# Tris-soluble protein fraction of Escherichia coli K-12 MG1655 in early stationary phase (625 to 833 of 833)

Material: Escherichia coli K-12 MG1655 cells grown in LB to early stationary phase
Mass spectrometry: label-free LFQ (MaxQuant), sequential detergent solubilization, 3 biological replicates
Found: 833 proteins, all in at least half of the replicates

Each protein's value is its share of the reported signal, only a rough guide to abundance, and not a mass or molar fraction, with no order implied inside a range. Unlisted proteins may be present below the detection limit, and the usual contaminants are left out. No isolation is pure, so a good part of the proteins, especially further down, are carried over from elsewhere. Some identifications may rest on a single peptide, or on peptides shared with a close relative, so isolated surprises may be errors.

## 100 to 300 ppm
gene_name,accession,description
yjdI,P0AF59,Uncharacterized protein YjdI

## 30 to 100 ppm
gene,accession,name
aidB,P33224,Putative acyl-CoA dehydrogenase AidB
amyA,P26612,Cytoplasmic alpha-amylase
ansA,P0A962,L-asparaginase 1
araF,P02924,L-arabinose-binding periplasmic protein
argP,P0A8S1,HTH-type transcriptional regulator ArgP
aroB,P07639,3-dehydroquinate synthase
aroH,P00887,"Phospho-2-dehydro-3-deoxyheptonate aldolase, Trp-sensitive"
asnB,P22106,Asparagine synthetase B [glutamine-hydrolyzing]
bfr,P0ABD3,Bacterioferritin
chrR,P0AGE6,Quinone reductase
cmoA,P76290,Carboxy-S-adenosyl-L-methionine synthase
coaBC,P0ABQ0,Coenzyme A biosynthesis bifunctional protein CoaBC
cobB,P75960,NAD-dependent protein deacylase
cpoB,P45955,Cell division coordinator CpoB
cpxP,P0AE85,Periplasmic protein CpxP
cpxR,P0AE88,Transcriptional regulatory protein CpxR
cysB,P0A9F3,HTH-type transcriptional regulator CysB
damX,P11557,Cell division protein DamX
dapE,P0AED7,Succinyl-diaminopimelate desuccinylase
ddlB,P07862,D-alanine--D-alanine ligase B
deoC,P0A6L0,Deoxyribose-phosphate aldolase
dhaM,P37349,"PEP-dependent dihydroxyacetone kinase, phosphoryl donor subunit DhaM"
dld,P06149,Quinone-dependent D-lactate dehydrogenase
dmsB,P18776,Anaerobic dimethyl sulfoxide reductase chain B
dsbG,P77202,Thiol:disulfide interchange protein DsbG
dtd,P0A6M4,D-aminoacyl-tRNA deacylase
dxr,P45568,1-deoxy-D-xylulose 5-phosphate reductoisomerase
engB,P0A6P7,Probable GTP-binding protein EngB
epd,P0A9B6,D-erythrose-4-phosphate dehydrogenase
era,P06616,GTPase Era
evgA,P0ACZ4,DNA-binding transcriptional activator EvgA
exuR,P0ACL2,Exu regulon transcriptional regulator
fetA,P77279,Probable iron export ATP-binding protein FetA
fldA,P61949,Flavodoxin 1
fnr,P0A9E5,Fumarate and nitrate reduction regulatory protein
folE,P0A6T5,GTP cyclohydrolase 1
folP,P0AC13,Dihydropteroate synthase
fpr,P28861,Flavodoxin/ferredoxin--NADP reductase
frmR,P0AAP3,Transcriptional repressor FrmR
fruK,P0AEW9,1-phosphofructokinase
galE,P09147,UDP-glucose 4-epimerase
galT,P09148,Galactose-1-phosphate uridylyltransferase
glcD,P0AEP9,Glycolate oxidase subunit GlcD
gldA,P0A9S5,Glycerol dehydrogenase
glsA1,P77454,Glutaminase 1
gltD,P09832,Glutamate synthase [NADPH] small chain
gnsA,P0AC92,Protein GnsA
gph,P32662,Phosphoglycolate phosphatase
gpr,Q46851,L-glyceraldehyde 3-phosphate reductase
gshB,P04425,Glutathione synthetase
gsk,P0AEW6,Guanosine-inosine kinase
gutQ,P17115,Arabinose 5-phosphate isomerase GutQ
hflX,P25519,GTPase HflX
hrpA,P43329,ATP-dependent RNA helicase HrpA
hsdS,P05719,Type I restriction enzyme EcoKI specificity subunit
hxpB,P77247,Hexitol phosphatase B
hybD,P37182,Hydrogenase 2 maturation protease
ibpB,P0C058,Small heat shock protein IbpB
ilvE,P0AB80,Branched-chain-amino-acid aminotransferase
ispH,P62623,4-hydroxy-3-methylbut-2-enyl diphosphate reductase
katE,P21179,Catalase HPII
kdsD,P45395,Arabinose 5-phosphate isomerase KdsD
lexA,P0A7C2,LexA repressor
lptB,P0A9V1,Lipopolysaccharide export system ATP-binding protein LptB
mdaB,P0AEY5,NADPH:quinone oxidoreductase MdaB
mdoD,P40120,Glucans biosynthesis protein D
mdtE,P37636,Multidrug resistance protein MdtE
melA,P06720,Alpha-galactosidase
metH,P13009,Methionine synthase
metL,P00562,Bifunctional aspartokinase/homoserine dehydrogenase 2
minC,P18196,Septum site-determining protein MinC
mnmA,P25745,tRNA-specific 2-thiouridylase MnmA
mnmE,P25522,tRNA modification GTPase MnmE
mnmG,P0A6U3,tRNA uridine 5-carboxymethylaminomethyl modification enzyme MnmG
mprA,P0ACR9,Transcriptional repressor MprA
mrr,P24202,Type IV methyl-directed restriction enzyme EcoKMrr
murB,P08373,UDP-N-acetylenolpyruvoylglucosamine reductase
murD,P14900,UDP-N-acetylmuramoylalanine--D-glutamate ligase
murE,P22188,"UDP-N-acetylmuramoyl-L-alanyl-D-glutamate--2,6-diaminopimelate ligase"
murQ,P76535,N-acetylmuramic acid 6-phosphate etherase
mutS,P23909,DNA mismatch repair protein MutS
nagC,P0AF20,DNA-binding transcriptional dual regulator NagC
nanA,P0A6L4,N-acetylneuraminate lyase
nanE,P0A761,Putative N-acetylmannosamine-6-phosphate 2-epimerase
nanK,P45425,N-acetylmannosamine kinase
narP,P31802,Nitrate/nitrite response regulator protein NarP
nikA,P33590,Nickel-binding periplasmic protein
obgE,P42641,GTPase ObgE/CgtA
ompC,P06996,Outer membrane porin C
oppF,P77737,Oligopeptide transport ATP-binding protein OppF
parC,P0AFI2,DNA topoisomerase 4 subunit A
parE,P20083,DNA topoisomerase 4 subunit B
pcnB,P0ABF1,Poly(A) polymerase I
pdxH,P0AFI7,Pyridoxine/pyridoxamine 5'-phosphate oxidase
pgi,P0A6T1,Glucose-6-phosphate isomerase
pheA,P0A9J8,Bifunctional chorismate mutase/prephenate dehydratase
ppx,P0AFL6,Exopolyphosphatase
proXp-y,P64483,Multifunctional Ser/Thr-tRNA deacylase ProXp-y
psiF,P0AFM4,Phosphate starvation-inducible protein PsiF
pssA,P23830,CDP-diacylglycerol--serine O-phosphatidyltransferase PssA
pth,P0A7D1,Peptidyl-tRNA hydrolase
ptsN,P69829,Nitrogen regulatory protein
purL,P15254,Phosphoribosylformylglycinamidine synthase
purU,P37051,Formyltetrahydrofolate deformylase
qorA,P28304,Quinone oxidoreductase 1
qorB,P39315,Quinone oxidoreductase 2
queA,P0A7F9,S-adenosylmethionine:tRNA ribosyltransferase-isomerase
queC,P77756,7-cyano-7-deazaguanine synthase
queF,Q46920,NADPH-dependent 7-cyano-7-deazaguanine reductase
rdgC,P36767,Recombination-associated protein RdgC
ribD,P25539,Riboflavin biosynthesis protein RibD
ribE,P61714,"6,7-dimethyl-8-ribityllumazine synthase"
rlmG,P42596,Ribosomal RNA large subunit methyltransferase G
rlmI,P75876,Ribosomal RNA large subunit methyltransferase I
rlmL,P75864,Ribosomal RNA large subunit methyltransferase K/L
rna,P21338,Ribonuclease I
rnk,P0AFW4,Regulator of nucleoside diphosphate kinase
rnlA,P52129,mRNA endoribonuclease toxin LS
rof,P0AFW8,Protein rof
rseB,P0AFX9,Sigma-E factor regulatory protein RseB
rsgA,P39286,Small ribosomal subunit biogenesis GTPase RsgA
rstA,P52108,Transcriptional regulatory protein RstA
selB,P14081,Selenocysteine-specific elongation factor
serA,P0A9T0,D-3-phosphoglycerate dehydrogenase
slp,P37194,Outer membrane protein Slp
slt,P0AGC3,Soluble lytic murein transglycosylase
sufC,P77499,Probable ATP-dependent transporter SufC
sufD,P77689,Iron-sulfur cluster assembly protein SufD
tam,P76145,Trans-aconitate 2-methyltransferase
tcyJ,P0AEM9,L-cystine-binding protein TcyJ
tdk,P23331,Thymidine kinase
tesA,P0ADA1,Thioesterase 1/protease 1/lysophospholipase L1
tesB,P0AGG2,Acyl-CoA thioesterase 2
trhP,P76403,tRNA hydroxylation protein P
trmA,P23003,tRNA/tmRNA (uracil-C(5))-methyltransferase
trmD,P0A873,tRNA (guanine-N(1)-)-methyltransferase
trpA,P0A877,Tryptophan synthase alpha chain
tsaC,P45748,Threonylcarbamoyl-AMP synthase
ttcA,P76055,tRNA-cytidine(32) 2-sulfurtransferase
tyrR,P07604,HTH-type transcriptional regulatory protein TyrR
ubiE,P0A887,Ubiquinone/menaquinone biosynthesis C-methyltransferase UbiE
ugpB,P0AG80,sn-glycerol-3-phosphate-binding periplasmic protein UgpB
uspD,P0AAB8,Universal stress protein D
uspE,P0AAC0,Universal stress protein E
uup,P43672,ATP-binding protein Uup
uvrB,P0A8F8,UvrABC system protein B
uvrD,P03018,DNA helicase II
uxuB,P39160,D-mannonate oxidoreductase
wecC,P27829,UDP-N-acetyl-D-mannosamine dehydrogenase
wecE,P27833,"dTDP-4-amino-4,6-dideoxygalactose transaminase"
xylF,P37387,D-xylose-binding periplasmic protein
yacG,P0A8H8,DNA gyrase inhibitor YacG
ybaB,P0A8B5,Nucleoid-associated protein YbaB
ybdK,P77213,Putative glutamate--cysteine ligase 2
ybiS,P0AAX8,"Probable L,D-transpeptidase YbiS"
ycbX,P75863,Uncharacterized protein YcbX
yciT,P76034,Uncharacterized HTH-type transcriptional regulator YciT
ydcJ,P76097,2-oxoadipate dioxygenase/decarboxylase
yeaO,P76243,Uncharacterized protein YeaO
yeeZ,P0AD12,Protein YeeZ
yfaY,P77808,NMN amidohydrolase-like protein YfaY
yfcH,P77775,Epimerase family protein YfcH
yfiH,P33644,Purine nucleoside phosphorylase YfiH
yghA,P0AG84,Uncharacterized oxidoreductase YghA
ygiF,P30871,Inorganic triphosphatase
ygjR,P42599,Uncharacterized oxidoreductase YgjR
yheS,P63389,Probable ATP-binding protein YheS
yhhA,P0ADX7,Uncharacterized protein YhhA
yhjJ,P37648,Protein YhjJ
yibF,P0ACA1,Uncharacterized GST-like protein YibF
yieP,P31475,Uncharacterized HTH-type transcriptional regulator YieP
yiiS,P32162,UPF0381 protein YiiS
yjaG,P32680,Uncharacterized protein YjaG
yjiA,P24203,Zinc chaperone YjiA
ykgG,P77433,Uncharacterized protein YkgG
yqgE,P0A8W5,UPF0301 protein YqgE
yqjI,P64588,Transcriptional regulator YqjI
yrdA,P0A9W9,Protein YrdA
ytfP,P0AE48,Gamma-glutamylcyclotransferase family protein YtfP
ytfQ,P39325,Galactofuranose-binding protein YtfQ
zapD,P36680,Cell division protein ZapD
znuA,P39172,High-affinity zinc uptake system protein ZnuA
zraP,P0AAA9,Signaling pathway modulator ZraP

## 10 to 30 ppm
gene,accession,name
alaA,P0A959,Glutamate-pyruvate aminotransferase AlaA
cysG,P0AEA8,Siroheme synthase
efeO,P0AB24,Iron uptake system component EfeO
gss,P0AES0,Bifunctional glutathionylspermidine synthetase/amidase
hyaA,P69739,Hydrogenase-1 small chain
hypE,P24193,Carbamoyl dehydratase HypE
ilvD,P05791,Dihydroxy-acid dehydratase
malY,P23256,Protein MalY
menF,P38051,Isochorismate synthase MenF
nadR,P27278,Trifunctional NAD biosynthesis/regulator protein NadR
queE,P64554,7-carboxy-7-deazaguanine synthase
rbsA,P04983,Ribose import ATP-binding protein RbsA
rclA,P77212,Probable pyridine nucleotide-disulfide oxidoreductase RclA
rlmD,P55135,23S rRNA (uracil(1939)-C(5))-methyltransferase RlmD
trxC,P0AGG4,Thioredoxin 2
yafC,P30864,Uncharacterized HTH-type transcriptional regulator YafC
yafJ,Q47147,Putative glutamine amidotransferase YafJ
ybjN,P0AAY6,Uncharacterized protein YbjN
ydbK,P52647,Probable pyruvate-flavodoxin oxidoreductase
ydhV,P76192,Uncharacterized oxidoreductase YdhV
yecA,P0AD05,Uncharacterized protein YecA
yjfP,P39298,Esterase YjfP
ypfH,P76561,Esterase YpfH

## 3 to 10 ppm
gene,accession,name
aroA,P0A6D3,3-phosphoshikimate 1-carboxyvinyltransferase
fimC,P31697,Chaperone protein FimC